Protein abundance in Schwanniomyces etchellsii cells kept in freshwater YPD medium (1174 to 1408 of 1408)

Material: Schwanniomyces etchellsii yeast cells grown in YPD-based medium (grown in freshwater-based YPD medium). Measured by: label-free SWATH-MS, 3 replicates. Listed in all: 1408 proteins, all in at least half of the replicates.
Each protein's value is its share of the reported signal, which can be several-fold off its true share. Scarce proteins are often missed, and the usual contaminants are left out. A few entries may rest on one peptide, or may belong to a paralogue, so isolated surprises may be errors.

| gene | name | organism | amount (ppm) |
| --- | --- | --- | --- |
| KNAG0D00920 | dolichyl-phosphate beta-glucosyltransferase | Huiozyma naganishii | 53 |
| LEU4 | 2-isopropylmalate synthase | Scheffersomyces stipitis | 53 |
| HPODL_04845 | Cytochrome c | Ogataea parapolymorpha | 53 |
| CLUG_03637 | CDP-alcohol phosphatidyltransferase class-I family protein | Clavispora lusitaniae | 53 |
| D6C83_00799 | Putative 5-oxoprolinase | Aureobasidium pullulans | 52 |
| AWRI3580_g3253 | 1,3-beta-glucan synthase | Hanseniaspora uvarum | 52 |
| CLUG_00120 | K Homology domain-containing protein | Clavispora lusitaniae | 52 |
| SIN3 | Histone deacetylase complex subunit | Komagataella phaffii | 52 |
| RPO21 | DNA-directed RNA polymerase subunit | Komagataella phaffii | 52 |
| CPAR2_200650 | Inositol-3-phosphate synthase | Candida parapsilosis | 51 |
| CPAR2_201480 | Uncharacterized protein | Candida parapsilosis | 51 |
| A0A510P5N1 |  |  | 51 |
| PGUG_03138 | Importin N-terminal domain-containing protein | Meyerozyma guilliermondii | 51 |
| MAS2 | Alpha-MPP | Scheffersomyces stipitis | 50 |
| Piso0_003552 | 5'-3' exoribonuclease 1 | Pichia sorbitophila | 50 |
| DEHA2F02552g | DEHA2F02552p | Debaryomyces hansenii | 50 |
| CLUG_01965 | Band 7 domain-containing protein | Clavispora lusitaniae | 50 |
| Piso0_000384 | FACT complex subunit | Pichia sorbitophila | 49 |
| Q9P8R3 | non-specific serine/threonine protein kinase | Candida albicans | 49 |
| OLA1 | Obg-like ATPase 1 | Debaryomyces hansenii | 49 |
| CAWG_00636 | Nicotinate-nucleotide pyrophosphorylase [carboxylating] | Candida albicans | 49 |
| CORT_0A12440 | Yta12 protein | Candida orthopsilosis | 49 |
| G210_0549 | Branched-chain-amino-acid aminotransferase | Candida maltosa | 49 |
| G210_5467 | H/ACA ribonucleoprotein complex subunit CBF5 | Candida maltosa | 49 |
| PSEUBRA_SCAF2g02744 | Succinate--CoA ligase [ADP-forming] subunit alpha, mitochondrial | Kalmanozyma brasiliensis | 48 |
| DEHA2C13068g | DEHA2C13068p | Debaryomyces hansenii | 48 |
| CLUG_00656 | ribose-phosphate diphosphokinase | Clavispora lusitaniae | 48 |
| CDC33 | Translation initiation factor 4F, cap-binding subunit (EIF-4E) and related cap-binding proteins | Scheffersomyces stipitis | 48 |
| PGUG_04125 | Cation-transporting ATPase | Meyerozyma guilliermondii | 48 |
| DEHA2G15642g | glutamate synthase (NADH) | Debaryomyces hansenii | 48 |
| LELG_02891 | beta-ketoacyl-[acyl-carrier-protein] synthase I | Lodderomyces elongisporus | 47 |
| DEHA2C14564g | Transcription elongation factor | Debaryomyces hansenii | 47 |
| PGUG_04213 | RRM domain-containing protein | Meyerozyma guilliermondii | 47 |
| CORT_0A00920 | Mci4 NADH-ubiquinone dehydrogenase | Candida orthopsilosis | 47 |
| IF5A | Eukaryotic translation initiation factor 5A | Scheffersomyces stipitis | 46 |
| CTRG_00060 | CCA tRNA nucleotidyltransferase, mitochondrial | Candida tropicalis | 46 |
| CYBJADRAFT_186265 | DNA-directed RNA polymerase subunit beta | Cyberlindnera jadinii | 46 |
| BRENAR_LOCUS2970 | Elongation factor 3 | Brettanomyces naardenensis | 45 |
| DEHA2B10186g | DEHA2B10186p | Debaryomyces hansenii | 45 |
| KGD1 | 2-oxoglutarate dehydrogenase, mitochondrial | Scheffersomyces stipitis | 45 |
| CANTEDRAFT_99203 | Carbamoyl phosphate synthase arginine-specific large chain | Candida tenuis | 44 |
| CLUG_04220 | 2-oxoglutarate dehydrogenase, mitochondrial | Clavispora lusitaniae | 44 |
| B9J08_000774 | Polyadenylate-binding protein | Candidozyma auris | 44 |
| CAS74_001445 | Pyruvate carboxylase | Pichia kudriavzevii | 44 |
| TPHA0A01070 | Imidazoleglycerol-phosphate dehydratase | Tetrapisispora phaffii | 44 |
| DEHA2D09218g | alpha-1,2-Mannosidase | Debaryomyces hansenii | 44 |
| CLUG_04939 | Signal recognition particle 54 kDa protein | Clavispora lusitaniae | 43 |
| MPUL0G01740 | Cell division control protein 10 | Metschnikowia aff. | 43 |
| PGUG_05787 | Coatomer subunit beta' | Meyerozyma guilliermondii | 43 |
| CLUG_00072 | Mitochondrial aspartate-glutamate transporter AGC1 | Clavispora lusitaniae | 43 |
| Piso0_004675 | DNA repair protein RAD51 homolog | Pichia sorbitophila | 43 |
| CENPK1137D_17 | Rad33p | Saccharomyces cerevisiae | 42 |
| DEHA2D14828g | DEHA2D14828p | Debaryomyces hansenii | 42 |
| PGUG_02173 | Fatty acid synthase subunit beta | Meyerozyma guilliermondii | 42 |
| A0A512U9P7 |  |  | 42 |
| nad3 | NADH-ubiquinone oxidoreductase chain 3 | Millerozyma farinosa | 42 |
| CANTEDRAFT_119496 | T-complex protein 1 subunit gamma | Candida tenuis | 41 |
| CORT_0E01480 | Rpl40b protein | Candida orthopsilosis | 41 |
| Piso0_001829 | Piso0_001829 protein | Pichia sorbitophila | 41 |
| CLUG_04349 | Large ribosomal subunit protein uL3m | Clavispora lusitaniae | 41 |
| Piso0_002431 | Adenylosuccinate lyase | Pichia sorbitophila | 41 |
| CAWG_05857 | Ribosome quality control complex subunit 1 | Candida albicans | 41 |
| G210_4510 | enoyl-[acyl-carrier-protein] reductase | Candida maltosa | 41 |
| PYC2 | Pyruvate carboxylase | Candida glabrata | 41 |
| A0A512U7F6 |  |  | 41 |
| FAS2_1 | Fatty acid synthase subunit alpha | Candida viswanathii | 41 |
| CTRG_05570 | fructose-bisphosphatase | Candida tropicalis | 41 |
| MPUL0A14230 | Phosphoenolpyruvate carboxykinase (ATP) | Metschnikowia aff. | 41 |
| A0A512UDR2 |  |  | 41 |
| PGUG_02997 | Ubiquitin fusion degradation protein 1 | Meyerozyma guilliermondii | 40 |
| PSE1 | Karyopherin Functions in nuclear transport of proteins | Scheffersomyces stipitis | 40 |
| A0A510P7L2 |  |  | 40 |
| A0A512UNK9 |  |  | 40 |
| LELG_04025 | Bromo domain-containing protein | Lodderomyces elongisporus | 39 |
| LELG_04874 | Coatomer subunit beta' | Lodderomyces elongisporus | 39 |
| PGUG_03114 | E3 ubiquitin ligase complex SCF subunit | Meyerozyma guilliermondii | 39 |
| TIF32 | Eukaryotic translation initiation factor 3 subunit A | Candida tropicalis | 39 |
| G210_3023 | FK506-binding protein | Candida maltosa | 39 |
| Q875M0 | 60S ribosomal protein L13 | Kluyveromyces lactis | 39 |
| ARO1 | Pentafunctional AROM polypeptide | Wickerhamomyces ciferrii | 38 |
| BN1211_4818 | Eukaryotic translation initiation factor 2 subunit gamma | Cyberlindnera jadinii | 38 |
| DEHA2F25278g | Probable electron transfer flavoprotein subunit alpha | Debaryomyces hansenii | 38 |
| CORT_0B08050 | Succinate-semialdehyde dehydrogenase | Candida orthopsilosis | 38 |
| CLUG_02179 | ABC transporter domain-containing protein | Clavispora lusitaniae | 38 |
| DEHA2A09680g | non-specific serine/threonine protein kinase | Debaryomyces hansenii | 38 |
| CORT_0C06540 | Glycerol-3-phosphate dehydrogenase [NAD(+)] | Candida orthopsilosis | 38 |
| MPUL0E01280 | Translation elongation factor 1A EF-1A/EF-Tu | Metschnikowia aff. | 37 |
| URA2 | Pyrimidine-specific carbamoyl phosphate synthase-aspartate carbamoyl transferase | Wickerhamomyces ciferrii | 37 |
| DEHA2D08866g | DNA-directed RNA polymerase | Debaryomyces hansenii | 37 |
| DHH1 | ATP-dependent RNA helicase DHH1 | Sugiyamaella lignohabitans | 37 |
| A0A512UP42 |  |  | 37 |
| A0A510NYU7 |  |  | 37 |
| CLUG_04475 | Elongation factor Tu | Clavispora lusitaniae | 37 |
| DEHA2F21494g | DNA replication licensing factor MCM2 | Debaryomyces hansenii | 36 |
| DEHA2D15554g | Coatomer subunit alpha | Debaryomyces hansenii | 36 |
| LELG_04083 | AP-1 complex subunit mu-1 | Lodderomyces elongisporus | 36 |
| ERG7 | Terpene cyclase/mutase family member | Candida glabrata | 36 |
| I7A098 | DNA-directed RNA polymerase subunit | Pichia etchellsii | 36 |
| CENPK1137D_4164 | Serine/threonine-protein phosphatase | Saccharomyces cerevisiae | 36 |
| Piso0_003290 | Coatomer subunit beta | Pichia sorbitophila | 36 |
| MPUL0C00170 | WD40 repeat | Metschnikowia aff. | 36 |
| DEHA2F01496g | Proteasome subunit beta | Debaryomyces hansenii | 36 |
| GLAREA_02306 | 2-isopropylmalate synthase | Glarea lozoyensis | 35 |
| PICST_87280 | Coatomer subunit alpha | Scheffersomyces stipitis | 35 |
| CENPK1137D_4714 | glucan endo-1,3-beta-D-glucosidase | Saccharomyces cerevisiae | 35 |
| HPODL_03310 | Coatomer subunit alpha | Ogataea parapolymorpha | 35 |
| CLUG_04038 | Polyadenylate-binding protein | Clavispora lusitaniae | 35 |
| GCN1 | Gcn1p | Candida albicans | 35 |
| G210_4863 | Nucleolar GTP-binding protein 2 | Candida maltosa | 35 |
| PGUG_02545 | Large ribosomal subunit protein uL4 C-terminal domain-containing protein | Meyerozyma guilliermondii | 35 |
| CANTEDRAFT_111397 | 1,3-beta-glucan synthase | Candida tenuis | 35 |
| CTRG_00642 | Aconitate hydratase, mitochondrial | Candida tropicalis | 34 |
| CORT_0E06200 | Nam7 protein | Candida orthopsilosis | 34 |
| CLUG_00141 | tRNA-dihydrouridine(47) synthase [NAD(P)(+)] | Clavispora lusitaniae | 33 |
| ASN1 | asparagine synthase (glutamine-hydrolyzing) | Scheffersomyces stipitis | 33 |
| KLLA0_A10835g | Chromosome disjunction protein 3 | Kluyveromyces lactis | 33 |
| DEHA2A10384g | Pyrimidine-specific carbamoyl phosphate synthase-aspartate carbamoyl transferase | Debaryomyces hansenii | 33 |
| CAWG_02202 | Inorganic phosphate transporter PHO88 | Candida albicans | 32 |
| Piso0_005814 | 40S ribosomal protein S6 | Pichia sorbitophila | 32 |
| PGUG_02075 | Cystathionine beta-lyase | Meyerozyma guilliermondii | 32 |
| DEHA2B10384g | Succinate-semialdehyde dehydrogenase | Debaryomyces hansenii | 32 |
| DEHA2F04972g | Sulfite reductase [NADPH] subunit beta | Debaryomyces hansenii | 32 |
| A0A510P4U7 |  |  | 31 |
| CLUG_00666 | leucine--tRNA ligase | Clavispora lusitaniae | 31 |
| G210_0336 | Carbamoyl phosphate synthase arginine-specific large chain | Candida maltosa | 31 |
| UBC8 | E2 ubiquitin-conjugating protein | Candida albicans | 31 |
| DEHA2G14894g | DEHA2G14894p | Debaryomyces hansenii | 31 |
| Piso0_000027 | Ubiquitin-conjugating enzyme E2 1 | Pichia sorbitophila | 31 |
| HPODL_02693 | 6-phosphofructo-2-kinase | Ogataea parapolymorpha | 31 |
| A0A510P6A7 |  |  | 30 |
| RPS1 | Small ribosomal subunit protein eS1 | Cyberlindnera jadinii | 30 |
| CANTEDRAFT_137317 | RING-type domain-containing protein | Candida tenuis | 30 |
| A0A510P1G9 |  |  | 30 |
| ADK1 | Adenylate kinase | Phaffia rhodozyma | 29 |
| DEHA2B05896g | Glycogen [starch] synthase | Debaryomyces hansenii | 29 |
| Piso0_002018 | Piso0_002018 protein | Pichia sorbitophila | 29 |
| CORT_0D02210 | Arp5 protein | Candida orthopsilosis | 28 |
| Piso0_003136 | Piso0_003136 protein | Pichia sorbitophila | 28 |
| MPUL0A03490 | 2-oxoglutarate dehydrogenase, mitochondrial | Metschnikowia aff. | 28 |
| DEHA2G17666g | DEHA2G17666p | Debaryomyces hansenii | 27 |
| CORT_0A10900 | Uncharacterized protein | Candida orthopsilosis | 27 |
| CAWG_06076 | ubiquitinyl hydrolase 1 | Candida albicans | 27 |
| W97_02088 | Ribonucleoside-diphosphate reductase | Coniosporium apollinis | 27 |
| DEHA2G12496g | DEHA2G12496p | Debaryomyces hansenii | 27 |
| NIK1 | histidine kinase | Wickerhamomyces ciferrii | 27 |
| DEHA2C10274g | Glucose-6-phosphate 1-dehydrogenase | Debaryomyces hansenii | 27 |
| CLUG_02542 | Pyruvate carboxylase | Clavispora lusitaniae | 27 |
| G210_2005 | AB hydrolase-1 domain-containing protein | Candida maltosa | 26 |
| CORT_0G00910 | 3,4-dihydroxy-2-butanone 4-phosphate synthase | Candida orthopsilosis | 26 |
| YPT1 | GTP-binding protein YPT1 | Kluyveromyces marxianus | 26 |
| CLUG_01895 | glycerol kinase | Clavispora lusitaniae | 26 |
| PaG_02492 | GST C-terminal domain-containing protein | Moesziomyces aphidis | 26 |
| Piso0_004682 | homoisocitrate dehydrogenase | Pichia sorbitophila | 26 |
| CANTEDRAFT_112311 | Ribosomal protein L31e | Candida tenuis | 26 |
| Piso0_001914 | Transcription elongation factor SPT5 | Pichia sorbitophila | 26 |
| A0A512U7Y3 |  |  | 25 |
| CANTEDRAFT_134131 | Ubiquitin-domain-containing protein | Candida tenuis | 25 |
| CORT_0B06650 | homocitrate synthase | Candida orthopsilosis | 25 |
| CLUG_03755 | Glycerol-3-phosphate dehydrogenase | Clavispora lusitaniae | 24 |
| PGUG_01875 | Phosphoribosylformylglycinamidine synthase | Meyerozyma guilliermondii | 24 |
| CAGL0I08327g | Eukaryotic translation initiation factor 2 subunit gamma | Candida glabrata | 24 |
| DEHA2A05192g | DEHA2A05192p | Debaryomyces hansenii | 24 |
| CPAR2_600020 | P-type Na(+) transporter | Candida parapsilosis | 23 |
| CORT_0A12740 | Xaa-Pro aminopeptidase | Candida orthopsilosis | 23 |
| A0A512UD62 |  |  | 23 |
| NDAI0B06350 | Phosphotransferase | Naumovozyma dairenensis | 22 |
| DEHA2F21384g | DEHA2F21384p | Debaryomyces hansenii | 22 |
| YALI0_D23463g | YALI0D23463p | Yarrowia lipolytica | 22 |
| DEHA2F23760g | DNA-directed RNA polymerase subunit | Debaryomyces hansenii | 22 |
| Kpol_1067p13 | methionine--tRNA ligase | Vanderwaltozyma polyspora | 22 |
| BON22_1315 | DNA-directed RNA polymerase subunit | Cyberlindnera fabianii | 22 |
| PGUG_03476 | dihydrolipoyllysine-residue succinyltransferase | Meyerozyma guilliermondii | 22 |
| Piso0_000591 | Piso0_000591 protein | Pichia sorbitophila | 22 |
| CLUG_02418 | E3 ubiquitin-protein ligase | Clavispora lusitaniae | 21 |
| CNA02270 | 3-isopropylmalate dehydratase | Cryptococcus deneoformans | 21 |
| PGUG_03709 | DNA-directed RNA polymerase subunit | Meyerozyma guilliermondii | 21 |
| CANTEDRAFT_101706 | Histidine kinase/HSP90-like ATPase domain-containing protein | Candida tenuis | 21 |
| GNLVRS02_ARAD1C32890g | Histone H2A | Blastobotrys adeninivorans | 21 |
| A0A512UFK2 |  |  | 20 |
| VMA11 | V-type proton ATPase proteolipid subunit | Candida albicans | 20 |
| TBLA0B04520 | Elongator complex protein 3 | Henningerozyma blattae | 20 |
| BNA5 | Kynureninase | Ogataea parapolymorpha | 20 |
| OSH6 | Oxysterol binding protein-like protein OBPa | Scheffersomyces stipitis | 20 |
| ADE17 | Bifunctional purine biosynthesis protein ADE17 | Kluyveromyces marxianus | 19 |
| B9J08_005407 | HAD phosphatase, family IIIA | Candidozyma auris | 19 |
| Piso0_002162 | Autophagy-related protein | Pichia sorbitophila | 19 |
| HPODL_00281 | Coatomer subunit gamma | Ogataea parapolymorpha | 19 |
| TSR1 | Tsr1p | Candida albicans | 19 |
| G210_4061 | Septation protein SUN4 | Candida maltosa | 18 |
| S6EQD9 |  |  | 18 |
| Kpol_1016p10 | aspartyl aminopeptidase | Vanderwaltozyma polyspora | 18 |
| A0A512UAM1 |  |  | 18 |
| ERB1 | Ribosome biogenesis protein ERB1 | Candidozyma auris | 18 |
| S6EWP3 |  |  | 18 |
| Piso0_001546 | thioredoxin-dependent peroxiredoxin | Pichia sorbitophila | 18 |
| DEHA2E09350g | NADH-ubiquinone oxidoreductase | Debaryomyces hansenii | 17 |
| PGUG_05204 | 5-oxoprolinase | Meyerozyma guilliermondii | 17 |
| PGUG_01325 | Sulfite reductase [NADPH] subunit beta | Meyerozyma guilliermondii | 17 |
| CORT_0B05700 | valine--tRNA ligase | Candida orthopsilosis | 17 |
| Piso0_003534 | Mitochondrial import inner membrane translocase subunit | Pichia sorbitophila | 17 |
| BN7_2032 | Homoaconitase, mitochondrial | Wickerhamomyces ciferrii | 17 |
| DEHA2C05654g | DNA-directed RNA polymerases I and III subunit RPAC1 | Debaryomyces hansenii | 16 |
| NDAI0H01450 | Oxysterol-binding protein | Naumovozyma dairenensis | 16 |
| CKA1 | Casein kinase II subunit alpha | Scheffersomyces stipitis | 16 |
| CAALFM_C500280CA | Endonuclease | Candida albicans | 16 |
| CANINC_000338 | Ribosome assembly factor mrt4 | Pichia inconspicua | 15 |
| YALI0_E31955g | YALI0E31955p | Yarrowia lipolytica | 14 |
| Piso0_000505 | 2-isopropylmalate synthase | Pichia sorbitophila | 14 |
| YALI0_A01023g | P-type Na(+) transporter | Yarrowia lipolytica | 14 |
| CANTEDRAFT_102078 | Ribonucleoside-diphosphate reductase | Candida tenuis | 13 |
| CLUG_00171 | alcohol dehydrogenase | Clavispora lusitaniae | 13 |
| CAS74_003192 | Carbamoyl phosphate synthase arginine-specific large chain | Pichia kudriavzevii | 13 |
| CAWG_00010 | Aminopeptidase P N-terminal domain-containing protein | Candida albicans | 12 |
| Piso0_005692 | DNA mismatch repair protein | Pichia sorbitophila | 12 |
| CORT_0A07610 | Mto1 protein | Candida orthopsilosis | 11 |
| SCW4 | Family 17 glucosidase SCW4 | Candida glabrata | 11 |
| EFT2 | Elongation factor 2 | Wickerhamomyces ciferrii | 11 |
| Piso0_000290 | Piso0_000290 protein | Pichia sorbitophila | 11 |
| Piso0_000930 | Large ribosomal subunit protein uL13m | Pichia sorbitophila | 10 |
| BON22_0211 | 60S ribosomal export protein NMD3 | Cyberlindnera fabianii | 10 |
| KLTH0G18766g | Tubulin beta chain | Lachancea thermotolerans | 9.9 |
| Piso0_001324 | Piso0_001324 protein | Pichia sorbitophila | 9.8 |
| Ecym_7114 | Tyrosine--tRNA ligase | Eremothecium cymbalariae | 9.8 |
| CLUG_00871 | AAA+ ATPase domain-containing protein | Clavispora lusitaniae | 9.6 |
| Piso0_001127 | Piso0_001127 protein | Pichia sorbitophila | 9.6 |
| ZPR1 | Nucleolar zinc-finger protein | Scheffersomyces stipitis | 9.5 |
| CANTEDRAFT_132211 | Multicatalytic endopeptidase | Candida tenuis | 9.2 |
| KLLA0_F22385g | 5'-3' exoribonuclease 1 | Kluyveromyces lactis | 9.1 |
| CORT_0D06390 | Gea2 ARF GTP/GDP exchange factor | Candida orthopsilosis | 8.8 |
| Piso0_005718 | Piso0_005718 protein | Pichia sorbitophila | 7.9 |
| Piso0_004551 | tRNA pseudouridine synthase 1 | Pichia sorbitophila | 7.7 |
| Ecym_4699 | peptidyl-tRNA hydrolase | Eremothecium cymbalariae | 7.6 |
| DEHA2C07282g | Aspartokinase | Debaryomyces hansenii | 3.4 |
| DEHA2E01562g | Ubiquitin-conjugating enzyme E2 1 | Debaryomyces hansenii | 3.3 |
| KLLA0_C12991g | Electron transfer flavoprotein-ubiquinone oxidoreductase | Kluyveromyces lactis | 1.9 |